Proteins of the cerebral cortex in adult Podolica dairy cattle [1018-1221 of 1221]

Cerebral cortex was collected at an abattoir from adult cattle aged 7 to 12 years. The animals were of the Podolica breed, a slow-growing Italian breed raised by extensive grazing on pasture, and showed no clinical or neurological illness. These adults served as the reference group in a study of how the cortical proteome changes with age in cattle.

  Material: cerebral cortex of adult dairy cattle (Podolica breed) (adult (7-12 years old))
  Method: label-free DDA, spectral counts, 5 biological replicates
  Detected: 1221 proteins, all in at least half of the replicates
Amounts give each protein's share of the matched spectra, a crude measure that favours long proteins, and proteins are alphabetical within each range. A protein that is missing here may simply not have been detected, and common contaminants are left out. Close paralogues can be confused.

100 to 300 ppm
Cytoskeleton-associated protein 5 (CKAP5); ATPase GET3 (GET3); IQ motif and Sec7 domain ArfGEF 1 (IQSEC1); Isochorismatase domain-containing protein 2 (ISOC2); S-adenosylmethionine synthase (MAT2A); NDRG family member 4 (NDRG4); Phosphatidylinositol 4-kinase alpha (PI4KA); Phosphatidylinositol 5-phosphate 4-kinase type-2 alpha (PIP4K2A); RAP1 GTPase activating protein 2 (RAP1GAP2).
Small ribosomal subunit protein uS9 (RPS16); Sodium/calcium exchanger 1 (SLC8A1); Sorting nexin 12 (SNX12).

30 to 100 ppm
Ig-like domain-containing protein (A0A3Q1LWV8); Low molecular weight phosphotyrosine protein phosphatase (ACP1); Acylphosphatase-2 (ACYP2); Afadin (AFDN); Glycogen debranching enzyme (AGL); AHNAK nucleoprotein 2 (AHNAK2); Aldo-keto reductase family 7 member A2 (AKR7A2); Delta-1-pyrroline-5-carboxylate synthase (ALDH18A1).
Acidic leucine-rich nuclear phosphoprotein 32 family member A (ANP32A); AP complex subunit beta (AP1B1); AP-3 complex subunit mu-2 (AP3M2); Apolipoprotein D (APOD); MICOS complex subunit MIC26 (APOO); Adenine phosphoribosyltransferase (APRT); Rho guanine nucleotide exchange factor 7 (ARHGEF7); ADP-ribosylation factor-like protein 3 (ARL3).
Isoaspartyl peptidase/L-asparaginase (ASRGL1); ATP synthase F(0) complex subunit j, mitochondrial (ATP5MJ); ATP synthase F(0) complex subunit k, mitochondrial (ATP5MK); Basal cell adhesion molecule (BCAM); Calpain-1 catalytic subunit (CAPN1); Calpain-2 catalytic subunit (CAPN2); Caskin-1 (CASKIN1); Carbonyl reductase [NADPH] 1 (CBR1).
Coiled-coil domain containing 6 (CCDC6); Cyclin Y (CCNY); CD59 glycoprotein (CD59); MICOS complex subunit MIC25 (CHCHD6); CAP-Gly domain containing linker protein 2 (CLIP2); Carboxymethylenebutenolidase homolog (CMBL); Calponin-1 (CNN1); COP9 signalosome complex subunit 6 (COPS6).
Complexin-1 (CPLX1); Serine/threonine-protein phosphatase CPPED1 (CPPED1); Adapter molecule crk (CRK); Casein kinase II subunit alpha (CSNK2A1); Casein kinase II subunit beta (CSNK2B); CXXC motif containing zinc binding protein (CZIB); RNA helicase (DDX3Y); Trans-1,2-dihydrobenzene-1,2-diol dehydrogenase (DHDH).
DnaJ heat shock protein family (Hsp40) member B2 (DNAJB2); Dynein light chain Tctex-type 3 (DYNLT3); Elongation factor 1-beta (EEF1B); Eukaryotic translation initiation factor 5 (EIF5); Elongin-C (ELOC); Enolase-phosphatase E1 (ENOPH1); Alpha-endosulfine (ENSA); Mammalian ependymin-related protein 1 (EPDR1).
Ig-like domain-containing protein (F1MZ44); Protein FAM136A (FAM136A); Protein FAM162A (FAM162A); Fibronectin (FN1); FXYD domain-containing ion transport regulator 7 (FXYD7); Ras GTPase-activating protein-binding protein 2 (G3BP2); 1,4-alpha-glucan-branching enzyme (GBE1); Glutaredoxin-1 (GLRX).
Glutaredoxin-related protein 5, mitochondrial (GLRX5); GMP reductase 2 (GMPR2); Guanine nucleotide-binding protein G(I)/G(S)/G(O) subunit gamma-3 (GNG3); COP9 signalosome complex subunit 1 (GPS1); Hyaluronan and proteoglycan link protein 3 (HAPLN3); Histidine--tRNA ligase, cytoplasmic (HARS1); Adenosine 5'-monophosphoramidase HINT2 (HINT2); Non-histone chromosomal protein HMG-14 (HMGN1).
Non-histone chromosomal protein HMG-17 (HMGN2); Heteroous nuclear ribonucleoprotein C (HNRNPC); Heteroous nuclear ribonucleoprotein H3 (HNRNPH3); Heteroous nuclear ribonucleoprotein R (HNRNPR); Neuron-specific calcium-binding protein hippocalcin (HPCA); Inactive hydroxysteroid dehydrogenase-like protein 1 (HSDL1); Vitamin D-binding protein (I7CT57); Immunoglobulin superfamily member 21 (IGSF21).
IST1 homolog (IST1); Ubiquitin carboxyl-terminal hydrolase (J7JXJ4); Potassium channel tetramerization domain containing 12 (KCTD12); Kinesin-like protein KIF2A (KIF2A); Galectin (LGALSL); Glutathione S-transferase (LOC783879); Lon protease homolog, mitochondrial (LONP1); Leucine-rich PPR motif-containing protein, mitochondrial (LRPPRC).
Lymphocyte antigen 6H (LY6H); Acyl-protein thioesterase 1 (LYPLA1); MacroH2A.1 histone (MACROH2A1); Protein MAL2 (MAL2); Microtubule-associated protein 1 light chain 3 alpha (MAP1LC3A); Dual specificity mitogen-activated protein kinase kinase 2 (MAP2K2); MAP7 domain containing 2 (MAP7D2); MICOS complex subunit MIC10 (MICOS10).
Maestro heat like repeat family member 2B (MROH2B); Large ribosomal subunit protein bL12m (MRPL12); Moesin (MSN); Mitochondrial peptide methionine sulfoxide reductase (MSRA); Metallothionein-1A (MT1A); C-1-tetrahydrofolate synthase, cytoplasmic (MTHFD1); Metaxin-2 (MTX2); N-acetylneuraminate-9-phosphate synthase (NANS).
ATP-dependent (S)-NAD(P)H-hydrate dehydratase (NAXD); NCK interacting protein with SH3 domain (NCKIPSD); Neuronal calcium sensor 1 (NCS1); Acyl carrier protein, mitochondrial (NDUFAB1); NADH dehydrogenase [ubiquinone] 1 beta subcomplex subunit 5, mitochondrial (NDUFB5); NIF3-like protein 1 (NIF3L1); Nipsnap homolog 3A (C. elegans) (NIPSNAP3A); Nucleophosmin (NPM1).
Neuronal pentraxin 1 (NPTX1); Neuritin (NRN1); Obg-like ATPase 1 (OLA1); Olfactomedin-like protein 3 (OLFML3); Pre-B-cell leukemia transcription factor-interacting protein 1 (PBXIP1); Pterin-4-alpha-carbinolamine dehydratase (PCBD1); Protein piccolo (PCLO); Calmodulin regulator protein PCP4 (PCP4).
Prenylcysteine oxidase 1 (PCYOX1); cGMP-dependent 3',5'-cyclic phosphodiesterase (PDE2A); Prefoldin subunit 1 (PFDN1); 6-phosphogluconolactonase (PGLS); Phosphorylase b kinase regulatory subunit (PHKA2); 1-phosphatidylinositol-5-phosphate 4-kinase (PIP4K2B); Phosphatidylinositol 5-phosphate 4-kinase type-2 gamma (PIP4K2C); Phosphatidylinositol-4-phosphate 5-kinase type 1 gamma (PIP5K1C).
PITH domain-containing protein 1 (PITHD1); PTPRF interacting protein alpha 3 (PPFIA3); Protein phosphatase, Mg2+/Mn2+ dependent 1H (PPM1H); Protein phosphatase methylesterase 1 (PPME1); Protein phosphatase 1 regulatory subunit 9B (PPP1R9B); PPP2R5D protein (PPP2R5D); Serine/threonine-protein phosphatase (PPP5C); cAMP-dependent protein kinase catalytic subunit alpha (PRKACA).
cAMP-dependent protein kinase type I-alpha regulatory subunit (PRKAR1A); Proteasome subunit alpha type-4 (PSMA4); 26S proteasome regulatory subunit 6A (PSMC3); 26S proteasome regulatory subunit 6B (PSMC4); 26S proteasome regulatory subunit 8 (PSMC5); 26S proteasome non-ATPase regulatory subunit 7 (PSMD7); Prostaglandin reductase 1 (PTGR1); Small ribosomal subunit protein RACK1 (RACK1).
Ran-specific GTPase-activating protein (RANBP1); Ras-related protein Rap-2 (RAP2A); Regulator of G protein signaling 6 (RGS6); Rho-associated protein kinase 2 (ROCK2); Large ribosomal subunit protein uL1 (RPL10A); Large ribosomal subunit protein eL22 (RPL22); Large ribosomal subunit protein eL24 (RPL24); Large ribosomal subunit protein uL24 (RPL26).
Large ribosomal subunit protein eL38 (RPL38); Large ribosomal subunit protein P1 (RPLP1); Small ribosomal subunit protein eS10 (RPS10); Small ribosomal subunit protein uS17 (RPS11); Small ribosomal subunit protein uS11 (RPS14); Small ribosomal subunit protein uS8 (RPS15A); Small ribosomal subunit protein uS5 (RPS2); Small ribosomal subunit protein eS21 (RPS21).
Small ribosomal subunit protein uS14 (RPS29); RNA transcription, translation and transport factor protein (RTRAF); Protein S100-A13 (S100A13); Protein S100-A16 (S100A16); Scaffold attachment factor B (SAFB); Small COPII coat GTPase SAR1A (SAR1A); Protein transport protein Sec23A (SEC23A); SH3-containing GRB2-like protein 3-interacting protein 1 (SGIP1).
SH3 domain-binding glutamic acid-rich-like protein 2 (SH3BGRL2); Endophilin-A2 (SH3GL1); Shisa family member 4 (SHISA4); Urea transporter 1 (SLC14A1); Probable proton-coupled zinc antiporter SLC30A3 (SLC30A3); Vesicular inhibitory amino acid transporter (SLC32A1); Transporter (SLC6A1); Spermine synthase (SMS).
Sorting nexin-3 (SNX3); E3 ubiquitin-protein ligase CHIP (STUB1); Syntaxin-12 (STX12); Syntaxin-binding protein 6 (STXBP6); Protein SGT1 homolog (SUGT1); Synaptogyrin (SYNGR1); Synaptophysin like 1 (SYPL1); Tubulin-specific chaperone A (TBCA).
Protein THEM6 (THEM6); Mitochondrial import inner membrane translocase subunit Tim21 (TIMM21); Transmembrane emp24 domain-containing protein 10 (TMED10); Cell cycle control protein 50A (TMEM30A); Target of myb1 membrane trafficking protein (TOM1); Tripeptidyl-peptidase 1 (TPP1); Twinfilin actin binding protein 2 (TWF2); Ubiquitin-like modifier-activating enzyme 6 (UBA6).
Ubiquitin-conjugating enzyme E2 variant 1 (UBE2V1); Ubiquitin-fold modifier-conjugating enzyme 1 (UFC1); General vesicular transport factor p115 (USO1); Vacuolar protein sorting-associated protein 29 (VPS29); Vacuolar protein sorting-associated protein VTA1 homolog (VTA1); Actin-binding protein WASF1 (WASF1); Wolframin (WFS1); Tyrosine--tRNA ligase, cytoplasmic (YARS1).